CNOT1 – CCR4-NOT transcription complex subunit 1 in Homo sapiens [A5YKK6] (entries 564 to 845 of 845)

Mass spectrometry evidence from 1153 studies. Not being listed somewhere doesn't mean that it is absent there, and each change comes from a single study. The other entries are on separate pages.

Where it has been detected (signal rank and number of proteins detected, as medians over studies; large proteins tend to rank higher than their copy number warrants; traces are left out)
* vertebra	no. 2200 of 5700 (1 study)
* NLF cells	no. 1700 of 3600 (1 study)
* SW480 and SW620 cells	no. 1800 of 3700 (1 study)
* heart left ventricle	no. 2200 of 5500 (3 studies, 890 to 2800)
* pheochromocytoma cells	no. 1800 of 3600 (1 study)
* neuroepithelial stem cells	no. 1700 of 3200 (1 study)
* breast cell lines	no. 1400 of 2300 (1 study)
* epidermal keratinocytes	no. 1700 of 3400 (2 studies, 1500 to 1900)
* epithelial cells	no. 1600 of 2900 (1 study)
* H1944 cells	no. 1500 of 2700 (1 study)
* OMM2.5 cells	no. 1700 of 3400 (1 study)
* RPE1 cells	no. 1800 of 3800 (4 studies, 1100 to 2600)
* induced hepatocytes	no. 2300 of 5900 (1 study)
* luminal progenitor cells	no. 2300 of 5800 (1 study)
* IMR-32 cells	no. 1700 of 3200 (1 study)
* A375R cells	no. 2300 of 5600 (1 study)
* paraganglioma	no. 1800 of 3500 (1 study)
* CD8+ T cells	no. 1500 of 2600 (3 studies, 1400 to 1700)
* exocrine pancreas	no. 2300 of 5800 (2 studies, 1900 to 2700)
* CHLA-266 cells	no. 1600 of 2700 (1 study)
* H226 cells	no. 1700 of 3100 (1 study)
* appendix	no. 1400 of 2000 (1 study)
* Huh7 xenograft tumor (Homo sapiens with Mus musculus)	no. 2000 of 4400 (1 study)
* colon mucosa	no. 1900 of 3700 (4 studies, 1500 to 2300)
* HPDE cells	no. 1500 of 2500 (1 study)
* Huh-7 Lunet cells	no. 1600 of 2700 (1 study)
* neutrophils	no. 1700 of 3100 (4 studies, 1400 to 2800)
* nasal epithelium ALI culture	no. 2000 of 4300 (1 study)
* stem cell-derived cardiomyocyte aggregates	no. 1900 of 4000 (1 study)
* monocyte-derived mature dendritic cells (Homo sapiens with Human alphaherpesvirus 2)	no. 1900 of 3900 (1 study)
* blood neutrophils	no. 1900 of 3900 (8 studies, middle half 660 to 2000)
* brainstem organoids	no. 1700 of 3000 (1 study)
* leukemic stem/progenitor cells	no. 2700 of 7800 (1 study)
* endometrium	no. 2000 of 4000 (1 study)
* visceral adipose tissue	no. 1500 of 2300 (1 study)
* olfactory neuroepithelial cells	no. 1700 of 2900 (1 study)
* dental pulp stem cells	no. 2100 of 4400 (1 study)
* transplanted colon organoids	no. 2200 of 4700 (1 study)
* nasal epithelium ALI culture (Homo sapiens with Severe acute respiratory syndrome coronavirus 2)	no. 2100 of 4300 (1 study)
* imBMEP-A cells	no. 1900 of 3500 (1 study)
* ABC-1 cells	no. 1800 of 3300 (1 study)
* SNU-387 cells	no. 2500 of 6300 (2 studies, 1900 to 3100)
* entorhinal cortex	no. 2200 of 4800 (1 study)
* myocardium	no. 2500 of 6000 (1 study)
* Hs 766T cells	no. 1600 of 2400 (2 studies, 1500 to 1700)
* skin fibroblasts	no. 2100 of 4100 (7 studies, 840 to 5600)
* conventional CD4+ T cells	no. 1800 of 3000 (1 study)
* teratoma	no. 1900 of 3400 (1 study)
* germinal vesicle oocytes	no. 2500 of 6000 (1 study)
* low-grade serous ovarian carcinoma cell lines	no. 2400 of 5500 (1 study)
* lung microvascular endothelial cells	no. 2200 of 4600 (1 study)
* iPSC-derived endothelial cells	no. 2700 of 6700 (1 study)
* myoblasts	no. 1700 of 2700 (2 studies, 1400 to 2000)
* differentiated neurons	no. 1900 of 3200 (1 study)
* kidney	no. 2200 of 4500 (3 studies, 1300 to 3000)
* jejunal enteroids	no. 2700 of 6700 (1 study)
* bone marrow mesenchymal progenitor cells	no. 1900 of 3500 (1 study)
* cerebellum	no. 2000 of 3800 (3 studies, 2000 to 2600)
* coronary artery endothelial cells	no. 2300 of 4800 (1 study)
* adipose-derived stem cells	no. 1800 of 3100 (1 study)
* tonsil	no. 2300 of 5000 (1 study)
* H1792 cells	no. 1800 of 2900 (1 study)
* keratinocytes	no. 2100 of 4100 (6 studies, 1100 to 2700)
* brain organoids (Homo sapiens with Oropouche virus)	no. 2400 of 5200 (1 study)
* iPSC-derived midbrain progenitor cells	no. 2700 of 6700 (1 study)
* patient-derived glioblastoma cells	no. 2100 of 4100 (1 study)
* CuFi-5 cells	no. 2000 of 3700 (1 study)
* RERF-LC-KJ cells	no. 1900 of 3300 (1 study)
* A549-ACE2 cells (Homo sapiens with Severe acute respiratory syndrome-related coronavirus)	no. 2600 of 5700 (1 study)
* skin organoid epidermis	no. 2800 of 7100 (1 study)
* frontal lobe	no. 1800 of 3000 (1 study)
* MDA-MB-415 cells	no. 2100 of 4000 (1 study)
* limbal epithelial stem cells	no. 2200 of 4100 (1 study)
* myotubes	no. 2000 of 3500 (2 studies, 1400 to 2600)
* CD8+ T cell clones	no. 1800 of 2800 (1 study)
* OCI cells	no. 1800 of 2900 (1 study)
* skull bone marrow	no. 2300 of 4300 (1 study)
* hepatocytes	no. 2300 of 4600 (4 studies, 1800 to 2600)
* RH36 cells	no. 2200 of 4300 (1 study)
* epidermis	no. 1800 of 2600 (1 study)
* regulatory T cells	no. 1900 of 3100 (1 study)
* EBC-1 cells	no. 2900 of 7100 (1 study)
* WM-266-4 cells	no. 1700 of 2500 (1 study)
* diffuse intrinsic pontine glioma cells	no. 1800 of 2600 (1 study)
* adipose tissue mast cells	no. 1900 of 3000 (1 study)
* WI-38 cells	no. 1800 of 2500 (1 study)
* coronary artery smooth muscle cells	no. 2100 of 3600 (2 studies, 1900 to 2300)
* KGN cells	no. 2200 of 4100 (3 studies, 1100 to 2600)
* cerebral cortex	no. 2600 of 5600 (3 studies, 2200 to 3700)
* myoblasts (Homo sapiens with Zika virus)	no. 2000 of 3300 (1 study)
* 451Lu cells	no. 2200 of 4000 (1 study)
* SK-N-BE(2)-C cells	no. 2400 of 4700 (1 study)
* skin mast cells	no. 1900 of 2900 (1 study)
* colorectal adenoma	no. 2600 of 5200 (2 studies, 2500 to 2600)
* perirhinal cortex	no. 2500 of 4900 (1 study)
* A431/CCKBR cells	no. 2100 of 3500 (1 study)
* NCI-H2030 cells	no. 2700 of 5600 (2 studies)
* mammary epithelial and breast cancer cell lines	no. 2400 of 4300 (1 study)
* SF188 cells	no. 1900 of 2800 (1 study)
* HCC1937 cells	no. 2300 of 4100 (1 study)
* HSC-6 cells	no. 2100 of 3200 (1 study)
* anterior lens capsule	no. 2700 of 5500 (1 study)
* SCC-25 cells	no. 2100 of 3300 (1 study)
* epidermis of skin equivalent	no. 2200 of 3700 (1 study)
* ileum	no. 2200 of 3500 (1 study)
* aortic smooth muscle cells	no. 2700 of 5300 (1 study)
* HGEK-16 gingival keratinocytes (Homo sapiens with Aggregatibacter aphrophilus)	no. 2200 of 3300 (1 study)
* HFF-1 cells (Homo sapiens with Monkeypox virus)	no. 2100 of 3000 (1 study)
* VL-17A cells	no. 2900 of 6100 (1 study)
* BeWo b30 cells	no. 2400 of 4000 (1 study)
* temporal artery	no. 2500 of 4200 (1 study)
* honeycomb cyst airway	no. 2300 of 3500 (1 study)
* C3A cells	no. 2200 of 3400 (1 study)
* HGEK-16 gingival keratinocytes (Homo sapiens with Aggregatibacter aphrophilus with Aggregatibacter actinomycetemcomitans)	no. 2200 of 3300 (1 study)
* iPSC-derived midbrain dopaminergic neurons	no. 3200 of 6800 (2 studies, 2200 to 4100)
* placental villi	no. 2200 of 3200 (1 study)
* primary hepatocytes	no. 2900 of 5400 (2 studies, 2300 to 3400)
* 3D bone model	no. 2300 of 3300 (1 study)
* hippocampus	no. 2800 of 5000 (2 studies, 2300 to 3300)
* sperm	no. 2800 of 5000 (5 studies, 1300 to 3400)
* HSMM-C3 cells	no. 2600 of 4100 (1 study)
* cardiac organoids	no. 2900 of 5200 (2 studies, 2700 to 3100)
* jejunal mucosa	no. 3300 of 6400 (1 study)
* RCC4 cells	no. 3200 of 6300 (1 study)
* monocyte-derived macrophages	no. 3100 of 5800 (5 studies, 1500 to 4300)
* 2-cell embryo	no. 3300 of 6100 (1 study)
* mature monocyte-derived dendritic cells	no. 2600 of 3800 (1 study)
* intermediate monocytes	no. 2700 of 4100 (1 study)
* temporal cortex	no. 2900 of 4800 (2 studies, 2700 to 3100)
* substantia nigra	no. 3100 of 5200 (1 study)
* bronchoalveolar lavage fluid	no. 2900 of 4600 (1 study)
* microglia	no. 3600 of 7200 (1 study)
* jejunal enterocytes	no. 3400 of 6200 (1 study)
* PEO1 cells	no. 3400 of 6300 (1 study)
* blastocyst	no. 3300 of 5800 (1 study)
* oral squamous cell carcinoma	no. 3100 of 4600 (1 study)
* right atrium	no. 3300 of 5200 (1 study)
* left ventricle	no. 3900 of 6700 (2 studies, 3300 to 4400)
* cultured adipocytes	no. 3700 of 6000 (1 study)
* choroid plexus organoids	no. 4000 of 6300 (1 study)

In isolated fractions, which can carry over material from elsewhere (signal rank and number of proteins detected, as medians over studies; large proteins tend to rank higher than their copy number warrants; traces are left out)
* fibroblasts, organelles (Homo sapiens with Murine respirovirus)	no. 92 of 6700 (1 study)
* fibroblasts, organelles	no. 92 of 6700 (1 study)
* ASC52telo cells, extracellular vesicles	no. 200 of 3700 (1 study)
* fetal cortex cerebroids, insoluble extracellular matrix fraction	no. 160 of 2500 (1 study)
* keratinocytes, integrin adhesion complexes	no. 140 of 1500 (1 study)
* RT4 cells, amyloid fraction	no. 140 of 1300 (1 study)
* K562 cells, NP-40-soluble fraction	no. 320 of 5400 (1 study)
* Huh7 cells, cytoplasm	no. 350 of 5700 (1 study)
* fibroblasts, nucleus	no. 400 of 6600 (1 study)
* HEK293T cells, FUS droplets	no. 250 of 2400 (1 study)
* HepG2 cells, mitochondria	no. 220 of 1700 (1 study)
* fibroblasts, nucleus (Homo sapiens with Murine respirovirus)	no. 450 of 6600 (1 study)
* PC-3 cells, membranes	no. 460 of 4600 (1 study)
* primary NK cells, extracellular vesicles	no. 310 of 1700 (1 study)
* HEK293F cells, sucrose cushion pellet	no. 350 of 2000 (1 study)
* ARH-77 cells, cell surface	no. 390 of 2500 (1 study)
* DiFi cells, extracellular nanoparticles	no. 280 of 1300 (1 study)
* fibroblasts, cytosol (Homo sapiens with Murine respirovirus)	no. 600 of 5900 (1 study)
* fibroblasts, cytosol	no. 620 of 6100 (1 study)
* SK-BR-3 cells, membranes	no. 400 of 2500 (1 study)
* PNT2 cells, membranes	no. 460 of 3000 (1 study)
* PC-3 cells, extracellular vesicles	no. 530 of 3600 (1 study)
* MCF-7 cells, extracellular vesicles	no. 400 of 2000 (1 study)
* HT-1197 cells, amyloid fraction	no. 340 of 1500 (1 study)
* metastatic melanoma tissue, extracellular vesicles	no. 700 of 6000 (1 study)
* HEK293 cells, polysome fractions 11-20	no. 440 of 2300 (1 study)
* HBEC34-KT cells, culture medium	no. 650 of 5000 (1 study)
* RPMI 8226 cells, cell surface	no. 550 of 3400 (1 study)
* HEK293 cells, soluble fraction	no. 620 of 4300 (1 study)
* HEK293T cells, REEP5-positive ER membrane vesicles	no. 590 of 3700 (1 study)
* HEK293T cells, microsomes	no. 810 of 6400 (1 study)
* HEK293 cells, polysome fractions 9-10	no. 550 of 2900 (1 study)
* AMO-1 cells, cell surface	no. 580 of 3000 (2 studies, 360 to 790)
* L363 cells, cell surface	no. 600 of 3000 (1 study)
* HEK293 cells, Sarkosyl-soluble fraction	no. 640 of 3300 (1 study)
* iPSC-derived cortical neurons, insoluble fraction	no. 640 of 3200 (1 study)
* Huh7 cells, nucleus	no. 760 of 4200 (1 study)
* U2OS cells, microtubule-enriched residue	no. 630 of 2800 (1 study)
* HEK293T cells, SEC61b-positive ER membrane vesicles	no. 490 of 1700 (1 study)
* virions (Zaire ebolavirus with Homo sapiens)	no. 720 of 3300 (1 study)
* BEL-1 cells, cell surface	no. 620 of 2300 (1 study)
* HCT116 cells, nucleus	no. 890 of 4700 (1 study)
* plasma cells, cell surface	no. 780 of 3500 (1 study)
* colorectal cancer organoids, culture medium	no. 800 of 3700 (1 study)
* LNCaP cells, extracellular vesicles	no. 820 of 3800 (1 study)
* HEK293 cells, cytosol	no. 780 of 3500 (1 study)
* KOPN-8 cells, cell surface	no. 630 of 2100 (1 study)
* BV-173 cells, cell surface	no. 710 of 2500 (1 study)
* Jurkat cells, extracellular vesicles	no. 960 of 4600 (1 study)
* SU-DHL-5 cells, chromatin	no. 830 of 3400 (1 study)
* KE-37 cells, centrosomes	no. 790 of 3000 (1 study)
* rhabdomyosarcoma cells, membranes	no. 970 of 4500 (1 study)
* EBV B lymphoblastoid cells, cell surface	no. 760 of 2700 (1 study)
* RS4;11 cells, cell surface	no. 780 of 2600 (1 study)
* kidney organoids, cellular fraction	no. 990 of 4100 (1 study)
* BLaER1 cells, chromatin	no. 1100 of 4800 (1 study)
* HEK293 cells, chromatin	no. 1100 of 4500 (1 study)
* IMR-90 cells, insoluble fraction	no. 1400 of 7300 (1 study)
* A549 cells, early endosomes (Homo sapiens with Influenza A virus)	no. 1500 of 7400 (1 study)
* naive pluripotent stem cells, chromatin	no. 1400 of 5600 (1 study)
* HEK293F cells, cytoplasm	no. 1500 of 5700 (1 study)
* LAPC-4 cells, extracellular vesicles	no. 1500 of 5600 (1 study)
* A549 cells, late endosomes (Homo sapiens with Influenza A virus)	no. 1800 of 7200 (1 study)
* foreskin fibroblasts, cytoplasm	no. 1700 of 5900 (1 study)
* iPSC-derived cardiac fibroblast matrix, decellularized extracellular matrix	no. 1600 of 5700 (1 study)
* LS1034 cells, culture medium	no. 1600 of 5700 (1 study)
* engineered vascular tissue, soluble extract	no. 2300 of 8100 (1 study)

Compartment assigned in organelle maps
* ribosome	Flp-In 293 cells

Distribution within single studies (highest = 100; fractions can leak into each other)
* SK-BR-3 cells membranes 100, PNT2 cells membranes 94, Caco-2 cells membranes 25
* fractions of trophectoderm stem cells: whole 100, extracellular vesicles 43, nanovesicles 20
* Panc 10.05 cells 100, HPAC cells 90, MIA PaCa-2 cells 64, AsPC-1 cells 49, down to SW1990 cells 45
* fractions of neural stem cells: cytosol 100, whole 80, nucleus 44
* fractions of MDA-MB-231 cells: small extracellular vesicles 100, blebbisomes 100, motile vesicles 65, large extracellular vesicles 45

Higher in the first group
* human 22Rv1 prostate cancer cells vs human RWPE-1 benign prostate epithelial cells | 22Rv1 prostate cancer cells vs benign RWPE-1 cells, both in MEM | 1.7-fold (n=3)
* brain microvessels isolated from post-mortem human cortex | development group (neonates and infants) vs children and adults | 1.7-fold (n=10)
* formalin-fixed paraffin-embedded tissue from colorectal cancer patients | primary colorectal cancer tumour vs normal colon tissue | 1.6-fold (n=16)
* extracellular vesicles from human HEK-293T cells | TSPAN3 overexpression vs CD63 overexpression | 2-fold (n=3)
* human HEK293T cells | MG132 vs DMSO in complete medium | 1.7-fold (n=4)
* human HEK293T cells | MG132 vs DMSO in cysteine-free medium | 1.9-fold (n=4)
* human induced pluripotent stem cells 201B7 vs human dermal fibroblasts HDF1388 in culture | iPSC 201B7 vs parental dermal fibroblasts | 1.7-fold (n=3)
* small extracellular vesicles from the supernatant of human iPSC-derived astrocytes | JC polyomavirus infection (day 21) vs mock infection | 2.7-fold (n=4)
* small extracellular vesicles from the supernatant of human iPSC-derived astrocytes | JC polyomavirus infection (day 28) vs mock infection | 2.1-fold (n=4)
* liver tissue from patients with hepatocellular carcinoma | hepatocellular carcinoma tumor vs adjacent non-tumor tissue | 2.4-fold (n=124)
* formalin-fixed paraffin-embedded liver tissue from patients with hepatocellular carcinoma | lymphocyte-rich hepatocellular carcinoma vs adjacent normal tissue | 2.2-fold (n=13)
* soluble nuclear fraction of human MB135 myoblasts with inducible PABPN1 Ala16 | doxycycline-induced expanded PABPN1 (Ala16) vs vehicle | 1.8-fold (n=3)
* formalin-fixed paraffin-embedded pancreas tissue from people | pancreatoblastoma vs normal | 2.2-fold (n=9)
* culture supernatant of human THP-1 cells | TNF plus cycloheximide (24 h) vs before treatment | 5.4-fold (n=4)

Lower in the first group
* human A375 melanoma cells | CR-1-31-B (10 nM, 36 h) vs DMSO | 1.7-fold (n=4)
* 10-week cortical organoids differentiated from human induced pluripotent stem cells vs human induced pluripotent stem cells (UCLiOO017-A-1 line) | cortical organoids (BrainPhys medium) vs undifferentiated iPSCs | 1.8-fold (n=3)
* human neocortex-derived neuroepithelial stem cell cultures | 120 days of differentiation vs undifferentiated stem cells | 1.5-fold (n=2)
* conditioned medium of human DiFi colorectal cancer cells | 3D bioreactor vs 2D plate culture, exomeres | 13-fold (n=3)
* human HEK293 cells | MRPS31 knockout vs wild type | 1.5-fold (n=4)
* human induced pluripotent stem cells undergoing hepatogenic differentiation | day 12 of hepatogenic differentiation vs day 0 undifferentiated | 1.8-fold (n=4)
* human induced pluripotent stem cells undergoing hepatogenic differentiation | day 12 of HC3X differentiation vs day 0 undifferentiated | 2.2-fold (n=4)
* human induced pluripotent stem cells undergoing hepatogenic differentiation | day 20 of HC3X differentiation vs day 0 undifferentiated | 1.8-fold (n=4)
* human HT-29 colorectal adenocarcinoma cells | 25 µM mitragynine (24 h) vs DMSO vehicle | 1.6-fold (n=5)
* human HT-29 colorectal adenocarcinoma cells | 50 µM mitragynine (24 h) vs DMSO vehicle | 1.9-fold (n=5)
* human hTERT RPE-1 retinal pigment epithelial cells | ionizing radiation-induced senescence vs proliferating cells | 1.7-fold (n=4)
* human imBMEP-A immortalized bone marrow erythroid progenitor cells | day 7 vs day 0 of differentiation | 11-fold (n=8)
* induced hepatocytes differentiated from human iPSCs in culture vs human induced pluripotent stem cells | induced hepatocytes vs iPSCs, both control | 1.5-fold (n=5)
* human iPSC-derived NGN2-induced glial-free excitatory neurons (igNeurons) differentiated from iPSCs | 9 days of differentiation vs undifferentiated iPSCs | 1.7-fold (n=3)
* human iPSC-derived NGN2-induced glial-free excitatory neurons (igNeurons) differentiated from iPSCs | day 40 neurons vs undifferentiated iPSCs | 2.8-fold (n=3)
* human iPSC-derived cells carrying doxycycline-inducible NGN2, cultured feeder-free | day 14 of neuronal induction vs undifferentiated iPSCs | 1.5-fold (n=3)
* decellularized extracellular matrix deposited by iPSC-derived cardiac fibroblasts | pro-fibrotic conditions (no bFGF, higher seeding density) vs control (bFGF) | 1.9-fold (n=3)
* human iPSC-derived cardiomyocytes | day 60 vs day 5 of maturation, cTnC D65A mutant | 1.9-fold (n=3)
* human Ff-I01 iPSCs differentiated into hepatocyte-like cells in 2D culture | day 7 of differentiation vs day 0 iPSCs | 1.7-fold (n=3)
* human Ff-I01 iPSCs differentiated into hepatocyte-like cells in 2D culture | day 9 of differentiation vs day 0 iPSCs | 1.4-fold (n=3)
* human Ff-I01 iPSCs differentiated into hepatocyte-like cells in 2D culture | day 11 of differentiation vs day 0 iPSCs | 1.4-fold (n=3)
* human Ff-I01 iPSCs differentiated into hepatocyte-like cells in 2D culture | day 13 of differentiation vs day 0 iPSCs | 1.5-fold (n=3); this study has 2 more such comparisons
* human MDA-MB-231 breast cancer cells | palbociclib (7 days) vs DMSO, in serum-containing medium | 1.3-fold (n=2)
* CD14+ monocytes purified from human peripheral blood and cultured 4 h in RPMI with 5% FCS | LPS (100 ng/ml, 4 h) vs unstimulated | 2.2-fold (n=5)
* neural progenitor cells differentiated from human induced pluripotent stem cells vs human induced pluripotent stem cells | neural progenitor cells vs pluripotent stem cells | 2.6-fold (n=6)
* human PaTu-8902 pancreatic cancer cells | 5 uM brequinar (7 days) vs DMSO | 1.4-fold (n=3)
* human PaTu-8988T pancreatic cancer cells | 5 uM brequinar (24 h) vs DMSO | 1.4-fold (n=3)
* human ReNcell neural stem cells differentiated into neurons | day 18 vs day 0 of neuronal induction, 2D culture | 1.4-fold (n=2)
* human WI-38 fibroblast cells | aging vs control | 1.6-fold

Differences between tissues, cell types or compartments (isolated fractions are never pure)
* Homo sapiens | embryonal carcinoma cells vs foreskin fibroblasts | 1.9-fold higher (n=3)
* Homo sapiens | primary adipocytes vs stromal vascular fraction | 1.7-fold lower (n=7)
* extracellular vesicles isolated by density gradient from postmortem brain tissue of individuals with Alzheimer's disease | density fraction 4 (endo-lysosomal-enriched EVs) vs fraction 1 (plasma membrane-enriched EVs) | 2.3-fold lower (n=8)
* Homo sapiens CD4+ T cells | nucleus vs cytosol, resting cells | 2.2-fold lower (n=3)
* Homo sapiens CD4+ T cells | membrane/organelle fraction vs cytosol, resting cells | 1.6-fold lower (n=3)
* Homo sapiens | cultured fibroblasts vs cultured keratinocytes | 2-fold higher (n=5)
* conditioned medium of human DiFi colorectal cancer cells | supermeres vs extracellular vesicle pellet, 2D culture | 3.3-fold lower (n=3)
* conditioned medium of human DiFi colorectal cancer cells | supermeres vs extracellular vesicle pellet, 3D culture | quantified only in EV pellet 3D (n=3)
* Homo sapiens | embryonic stem cells vs foreskin fibroblasts | 1.6-fold higher (n=3)
* Homo sapiens | fibroblasts vs iPSCs | 1.4-fold lower (n=3)
* Homo sapiens | foreskin fibroblasts vs H9 embryonic stem cells | 1.3-fold lower (n=3)
* Homo sapiens foreskin fibroblasts | nuclear vs cytoplasmic fraction, mock-infected | 3.2-fold lower (n=3)
* Homo sapiens HEK293F cells | nuclear fraction vs cytoplasmic fraction | 1.6-fold lower (n=4)
* Homo sapiens | HUVECs vs iPSCs | 1.6-fold lower (n=3)
* Homo sapiens | liver sinusoidal endothelial cells vs hepatocytes | 1.7-fold higher (n=3)
* Homo sapiens | low-density vs normal-density neutrophils, both from G-CSF-treated donors | 1.9-fold higher (n=6)
* human neural stem cells | nucleus vs whole cell input | 1.8-fold lower (n=4)
* human neural stem cells | nucleus vs cytosol | 2.3-fold lower (n=4)
* Homo sapiens | stroma vs tumor epithelium | 3-fold lower (n=15)
* Homo sapiens trophectoderm stem cells | extruded nanovesicles vs whole cell lysate | 5.1-fold lower (n=5)
* Homo sapiens trophectoderm stem cells | extracellular vesicles vs whole cell lysate | 2.2-fold lower (n=6)
* Homo sapiens | whole adipose tissue vs stromal vascular fraction | 1.7-fold lower (n=7)

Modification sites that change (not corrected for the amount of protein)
* K1063 acetylation (A5YKK6): human HAP1 cells | HDAC3 knockout with catalytically inactive HDAC3 vs wild type | 1.7-fold higher (n=3)
* K1063 acetylation (A5YKK6): human JJN3 multiple myeloma cells | KANSL2 knockout vs wild type | 1.6-fold higher (n=4)
* S318 phosphorylation (A5YKK6): human cardiac myocytes (HCM) in culture | 10% serum (10 min) vs untreated | 2.2-fold higher (n=4)
* S318 phosphorylation (A5YKK6): human ML-1 cells | 10% serum (10 min) vs untreated | 2.6-fold higher (n=4)